# Proteins in the insoluble fraction of Staphylococcus aureus cells [1-302 of 605]

The study examined Staphylococcus aureus persisters, dormant cells that survive antibiotic treatment without being genetically resistant. Host-like stresses such as acidic pH and neutrophil exposure, as well as antibiotic treatment, push more of the population into this state. Dormancy was linked to lower ATP levels and to the build-up of insoluble, aggregated proteins. Here the insoluble protein fraction of the bacteria was digested with trypsin and analysed by mass spectrometry.

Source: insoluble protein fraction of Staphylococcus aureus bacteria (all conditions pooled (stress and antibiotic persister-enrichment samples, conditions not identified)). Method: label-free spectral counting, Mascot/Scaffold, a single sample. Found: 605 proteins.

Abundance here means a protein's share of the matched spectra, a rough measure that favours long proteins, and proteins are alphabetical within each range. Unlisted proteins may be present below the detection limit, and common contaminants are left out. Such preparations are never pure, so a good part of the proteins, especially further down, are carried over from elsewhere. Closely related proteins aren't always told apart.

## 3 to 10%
tufA (Elongation factor Tu).

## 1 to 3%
eno (Enolase); fusA (Elongation factor G); rpoC_1 (DNA-directed RNA polymerase subunit beta'); uspA_2 (Universal stress protein).

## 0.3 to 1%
ackA (Acetate kinase); acnA (Aconitate hydratase); ACR79_06575 (Putative aldehyde dehydrogenase AldA); ACR79_09060 (Alkyl hydroperoxide reductase subunit F); adhP (Alcohol dehydrogenase); alaS (Alanine--tRNA ligase); argS (Arginine--tRNA ligase); asp23 (Alkaline shock protein 23); aspS (Aspartate--tRNA ligase); atl_1 (Bifunctional autolysin).
atpD (ATP synthase subunit beta); cfiB_2 (Pyruvate carboxylase); clpB (Chaperone protein ClpB); CNH36_14295 (ATP-dependent Clp protease ATP-binding subunit ClpL); cysK (Cysteine synthase); D7S40_13385 (Pyrimidine-nucleoside phosphorylase); dnaK (Chaperone protein DnaK); EIH03_00865 (ATP-dependent Clp protease ATP-binding subunit ClpC); ezrA (Septation ring formation regulator EzrA); fda (Fructose-bisphosphate aldolase class 1).
fhs (Formate--tetrahydrofolate ligase); ftsZ (Cell division protein FtsZ); gapA (Glyceraldehyde-3-phosphate dehydrogenase); gatB_1 (Aspartyl/glutamyl-tRNA(Asn/Gln) amidotransferase subunit B); glmS (Glutamine--fructose-6-phosphate aminotransferase [isomerizing]); glnA (Glutamine synthetase); gltX (Glutamate--tRNA ligase); glyS (Glycine--tRNA ligase); gndA (6-phosphogluconate dehydrogenase, decarboxylating); guaA (GMP synthase [glutamine-hydrolyzing]).
guaB (Inosine-5'-monophosphate dehydrogenase); ileS (Isoleucine--tRNA ligase); infB (Translation initiation factor IF-2); katA (Catalase); kbl (Putative pyridoxal phosphate-dependent acyltransferase); lysS (Lysine--tRNA ligase); metS (Methionine--tRNA ligase); mqo (Probable malate:quinone oxidoreductase); NCTC13131_01651 (formate dehydrogenase); odhA (2-oxoglutarate dehydrogenase E1 component).
pckA (Phosphoenolpyruvate carboxykinase (ATP)); pdhA (Pyruvate dehydrogenase E1 component subunit alpha); pdhB (Pyruvate dehydrogenase E1 component subunit beta); pdhC (Dihydrolipoyllysine-residue acetyltransferase component of pyruvate dehydrogenase complex); pdhD (Dihydrolipoyl dehydrogenase); pflB (Formate acetyltransferase); pgk (Phosphoglycerate kinase); pheT_1 (Phenylalanine--tRNA ligase beta subunit); pnp (Polyribonucleotide nucleotidyltransferase); ptsI (Phosphoenolpyruvate-protein phosphotransferase).
purL_2 (Phosphoribosylformylglycinamidine synthase subunit PurL); pyk (Pyruvate kinase); pyrAB (Carbamoyl phosphate synthase large chain); rnj (Ribonuclease J); rnjA (Ribonuclease J); rocA (1-pyrroline-5-carboxylate dehydrogenase); rocD (Ornithine aminotransferase); rplE (Large ribosomal subunit protein uL5); rpoB (DNA-directed RNA polymerase subunit beta); secA (Protein translocase subunit SecA).
sucC (Succinate--CoA ligase); thrS (Threonine--tRNA ligase); tkt (Transketolase); valS (Valine--tRNA ligase).

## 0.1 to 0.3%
A0A0D6HVI7 (Putative phosphoesterase ACR79_04485); A0A380DUN6 (Leukocidin S subunit); A0A380EJT0 (TelA-like protein); accA (Acetyl-coenzyme A carboxylase carboxyl transferase subunit alpha); ACR79_03355 (DAK2 domain-containing protein); ACR79_06125 (Glycosyl transferase family 2); ACR79_06145 (CDP-glycerol--glycerophosphate glycerophosphotransferase); ACR79_07125 (N-acetylglucosamine-1-phosphate uridyltransferase eukaryotic); addA (ATP-dependent helicase/nuclease subunit A); adk (Adenylate kinase); ahpC (Alkyl hydroperoxide reductase C); ald1 (Alanine dehydrogenase); ald2_2 (Alanine dehydrogenase); ALDH (Aldehyde dehydrogenase); arcA (Arginine deiminase); arcC (Carbamate kinase); argG (Argininosuccinate synthase); AS572_02275 (L-threonine 3-dehydrogenase); AS572_03980 (Fumarylacetoacetate hydrolase family protein); AS572_04045 (3-oxoacyl-[acyl-carrier-protein] synthase 2); AS572_07905 (6-phosphogluconolactonase); asnS (Asparagine--tRNA ligase); atpA (ATP synthase subunit alpha).
azo1 (FMN-dependent NADPH-azoreductase); azoR (FMN dependent NADH:quinone oxidoreductase); betA (Oxygen-dependent choline dehydrogenase); ccpA (Catabolite control protein A); cdr_1 (Coenzyme A disulfide reductase); chdC (Coproheme decarboxylase); citC (Isocitrate dehydrogenase); clpX (ATP-dependent Clp protease ATP-binding subunit ClpX); clpY (ATP-dependent protease ATPase subunit HslU); CNH36_02175 (DNA-binding protein); codY (Global transcriptional regulator CodY); cshA (DEAD-box ATP-dependent RNA helicase CshA); cshB (DEAD-box ATP-dependent RNA helicase CshB); ctc (Large ribosomal subunit protein bL25); ctrA (CTP synthase); CV021_17205 (Adenylosuccinate lyase); cvfB (Conserved virulence factor B); cysS (Cysteine--tRNA ligase); D7S40_00205 (Type II NADH:quinone oxidoreductase); D7S40_00690 (Glycosyltransferase); D7S40_04690 (4,4'-diapophytoene desaturase (4,4'-diaponeurosporene-forming)); D7S40_04705 (4,4'-diaponeurosporene oxygenase); D7S40_07790 (Phosphoglucomutase).
ddl (D-alanine--D-alanine ligase); der (GTPase Der); dinG (3'-5' exonuclease DinG); dltA (D-alanine--D-alanyl carrier protein ligase); dnaA (Chromosomal replication initiator protein DnaA); dnaN (Beta sliding clamp); DQU50_03295 (Fatty acid-binding protein DegV); DQU50_05120 (Aminopeptidase P family protein); dra_1 (Deoxyribose-phosphate aldolase); drm (Phosphopentomutase); EQ90_04695 (Enoyl-[acyl-carrier-protein] reductase); era (GTPase Era); eutD (Phosphate acetyltransferase); fabD (Malonyl CoA-acyl carrier protein transacylase); fabG (3-oxoacyl-[acyl-carrier-protein] reductase); fabH_1 (Beta-ketoacyl-[acyl-carrier-protein] synthase III); fba_1 (Fructose-bisphosphate aldolase); fbp (Fructose-1,6-bisphosphatase class 3); femA (Aminoacyltransferase FemA); femB (Aminoacyltransferase FemB); fmhB (Lipid II:glycine glycyltransferase); fmt (Methionyl-tRNA formyltransferase); folD (Bifunctional protein FolD).
folE (GTP cyclohydrolase FolE2); ftnA (Ferritin); ftsA (Cell division protein FtsA); ftsH (ATP-dependent zinc metalloprotease FtsH); fumC (Fumarate hydratase class II); G0Y27_11380 (CHAP domain-containing protein); G0Y31_02235 (Probable acetyl-CoA acyltransferase); G0Y31_05435 (CDP-glycerol glycerophosphotransferase family protein); galU (UTP--glucose-1-phosphate uridylyltransferase); gapB (Glyceraldehyde-3-phosphate dehydrogenase); gatA (Glutamyl-tRNA(Gln) amidotransferase subunit A); GAY51_10320 (DJ-1/PfpI/YhbO family deglycase/protease); gcvPA (Probable glycine dehydrogenase (decarboxylating) subunit 1); gcvPB (Probable glycine dehydrogenase (decarboxylating) subunit 2); gcvT (Aminomethyltransferase); gid (Methylenetetrahydrofolate--tRNA-(uracil-5-)-methyltransferase TrmFO); glmM (Phosphoglucosamine mutase); glpD (Glycerol-3-phosphate dehydrogenase); glpK (Glycerol kinase); glyA (Serine hydroxymethyltransferase); gpsA (Glycerol-3-phosphate dehydrogenase); GQX37_13470 (Probable cysteine desulfurase); groEL (Chaperonin GroEL).
gsaB (Glutamate-1-semialdehyde 2,1-aminomutase); guaC (GMP reductase); gudB (Glutamate dehydrogenase); gutB_5 (Ribulose-5-phosphate reductase); gyrA (DNA gyrase subunit A); gyrB (DNA gyrase subunit B); GZ130_12980 (MAP domain-containing protein); hchA (Protein/nucleic acid deglycase HchA); hemE_2 (Uroporphyrinogen decarboxylase); hemH (Coproporphyrin III ferrochelatase); hemL1 (Glutamate-1-semialdehyde 2,1-aminomutase 1); hpf (Ribosome hibernation promoting factor); hprK (HPr kinase/phosphorylase); hutI (Imidazolonepropionase); ilvA_1 (L-threonine dehydratase catabolic TdcB); ilvE (Branched-chain-amino-acid aminotransferase); isdB (Iron-regulated surface determinant protein B); ispD2 (Ribitol-5-phosphate cytidylyltransferase); LB359_13895 (Putative hemin import ATP-binding protein HrtA); ldh (L-lactate dehydrogenase); ldh2 (L-lactate dehydrogenase); ldhD (D-lactate dehydrogenase); lepA (Elongation factor 4).
leuS (Leucine--tRNA ligase); ligA (DNA ligase); lipA (Lipoyl synthase); menB (1,4-dihydroxy-2-naphthoyl-CoA synthase); metE (5-methyltetrahydropteroyltriglutamate--homocysteine methyltransferase); metK (S-adenosylmethionine synthase); mfd_1 (Transcription-repair-coupling factor); mnmA (tRNA-specific 2-thiouridylase MnmA); mnmE (tRNA modification GTPase MnmE); mqo1 (Probable malate:quinone oxidoreductase); mtlD_1 (Mannitol-1-phosphate 5-dehydrogenase); murAA (UDP-N-acetylglucosamine 1-carboxyvinyltransferase); murC (UDP-N-acetylmuramate--L-alanine ligase); murD (UDP-N-acetylmuramoylalanine--D-glutamate ligase); murE (UDP-N-acetylmuramoyl-L-alanyl-D-glutamate--L-lysine ligase); murE2 (Lipid II isoglutaminyl synthase (glutamine-hydrolyzing) subunit MurT); murG (UDP-N-acetylglucosamine--N-acetylmuramyl-(pentapeptide) pyrophosphoryl-undecaprenol N-acetylglucosamine transferase); murZ (UDP-N-acetylglucosamine 1-carboxyvinyltransferase); mutS (DNA mismatch repair protein MutS); mutSB (Endonuclease MutS2); nadE (NH(3)-dependent NAD(+) synthetase); NCTC10702_01302 (Cell division inhibitor); NCTC5664_01591 (Glyoxylate reductase / Glyoxylate reductase / Hydroxypyruvate reductase).
NCTC6133_02088 (Uncharacterized protein conserved in bacteria); NCTC6133_02736 (Gamma-hemolysin component B); NCTC7878_03650 (Xaa-His dipeptidase); NCTC8317_01642 (General stress protein-like protein); nfo (Probable endonuclease 4); nos (Nitric oxide synthase oxygenase); O05337 (Putative pyruvate, phosphate dikinase regulatory protein); obgE (GTPase Obg); ORF283 (D-alanine aminotransferase); parC (DNA topoisomerase 4 subunit A); pcrA (ATP-dependent DNA helicase); pdxS (Pyridoxal 5'-phosphate synthase subunit PdxS); pepT_1 (Peptidase T); pfkA (ATP-dependent 6-phosphofructokinase); pfs (5'-methylthioadenosine/S-adenosylhomocysteine nucleosidase); pgi (Glucose-6-phosphate isomerase); pgm_1 (2,3-bisphosphoglycerate-independent phosphoglycerate mutase); pheS (Phenylalanine--tRNA ligase alpha subunit); polC_2 (DNA polymerase III PolC-type); ppaC (Probable manganese-dependent inorganic pyrophosphatase); prfA (Peptide chain release factor 1); prfC (Peptide chain release factor 3); proS (Proline--tRNA ligase).
prs_1 (Ribose-phosphate pyrophosphokinase); ptsG_3 (PTS glucose EIICBA component); purA (Adenylosuccinate synthetase); purC (Phosphoribosylaminoimidazole-succinocarboxamide synthase); purD (Phosphoribosylamine--glycine ligase); purF (Amidophosphoribosyltransferase); purH (Bifunctional purine biosynthesis protein PurH); purK (N5-carboxyaminoimidazole ribonucleotide synthase); purM_1 (Phosphoribosylformylglycinamidine cyclo-ligase); pyrAA (Carbamoyl phosphate synthase small chain); pyrB (Aspartate carbamoyltransferase); qoxA (Probable quinol oxidase subunit 2); qoxB (Quinol oxidase subunit 1); QU38_07840 (Immunoglobulin-binding protein Sbi); QU38_08615 (Delta-aminolevulinic acid dehydratase); QU38_09910 (pyridoxal kinase); QU38_11020 (Extracellular matrix protein-binding protein emp); QU38_11755 (lipoate--protein ligase); QU38_16225 (Hydrolase); recA (Protein RecA); relA (GTP pyrophosphokinase); rny (Ribonuclease Y); rocF (Arginase).
rpfA (Small ribosomal subunit protein bS1); rplA (Large ribosomal subunit protein uL1); rplB (Large ribosomal subunit protein uL2); rplC (Large ribosomal subunit protein uL3); rplD (Large ribosomal subunit protein uL4); rplF (Large ribosomal subunit protein uL6); rplJ (Large ribosomal subunit protein uL10); rplL (Large ribosomal subunit protein bL12); rplM (Large ribosomal subunit protein uL13); rplO (Large ribosomal subunit protein uL15); rplV (Large ribosomal subunit protein uL22); rpoA (DNA-directed RNA polymerase subunit alpha); rpoD (RNA polymerase sigma factor SigA); rpsB (Small ribosomal subunit protein uS2); rpsC (Small ribosomal subunit protein uS3); rpsD (Small ribosomal subunit protein uS4); rpsE (Small ribosomal subunit protein uS5); rpsG (Small ribosomal subunit protein uS7); rpsH (Small ribosomal subunit protein uS8); rpsM (Small ribosomal subunit protein uS13); rsbW (Serine-protein kinase RsbW); saeR (Response regulator SaeR); SAMEA70146418_02214 (Aldehyde dehydrogenase).
serS (Serine--tRNA ligase); sodA_1 (Superoxide dismutase); srrB (Sensor protein SrrB); sucB (Dihydrolipoyllysine-residue succinyltransferase component of 2-oxoglutarate dehydrogenase complex); sucD (Succinate--CoA ligase); sufB (ABC superfamily ATP binding cassette transporter, membrane protein); sufC (ABC superfamily ATP binding cassette transporter, ABC protein); tgt (Queuine tRNA-ribosyltransferase); tig (Trigger factor); TMSFP482_08250 (Protein DltD); TMSFP482_23830 (Putative NAD(P)H nitroreductase); topA (DNA topoisomerase 1); tpiA (Triosephosphate isomerase); tpx (Thiol peroxidase); trmF (tRNA uridine 5-carboxymethylaminomethyl modification enzyme MnmG); trpS (Tryptophan--tRNA ligase); truB (tRNA pseudouridine synthase B); truB_1 (Fibronectin-binding protein A); trxB (Thioredoxin reductase); tsf (Elongation factor Ts); tyrS (Tyrosine--tRNA ligase); upp (Uracil phosphoribosyltransferase); uvrA_1 (UvrABC system protein A).
uvrB_1 (UvrABC system protein B); walR (Transcriptional regulatory protein WalR).

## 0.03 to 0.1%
hpt_1 (Hypoxanthine phosphoribosyltransferase).

Elongation factors Tu and G, glycolytic enzymes such as enolase, glyceraldehyde-3-phosphate dehydrogenase and pyruvate kinase, and both large RNA polymerase subunits lead the list, alongside many aminoacyl-tRNA ligases. These are mostly abundant cytoplasmic proteins recovered in the insoluble fraction, though the cell-wall autolysin Atl also ranks high. Aconitase, whose reduced activity the study ties to dormancy, is among them. The sample pools stress and persister-enrichment conditions that are not identified. Values are shares of the fraction's spectral counts, not absolute amounts.